## DNA ligase (LIG1) in Chlorocebus sabaeus [A0A0D9S2P9]

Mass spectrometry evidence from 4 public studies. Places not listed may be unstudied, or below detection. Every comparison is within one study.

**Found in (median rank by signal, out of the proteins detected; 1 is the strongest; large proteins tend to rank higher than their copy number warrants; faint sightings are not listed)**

  COS-7 cells [#1400 of 7900 (1 study)]
  Vero E6 cells (Chlorocebus sabaeus with Severe acute respiratory syndrome coronavirus 2) [#1800 of 4400 (3 studies, 1500 to 3400)]
  Vero E6 cells [#2400 of 5100 (2 studies, 1800 to 2900)]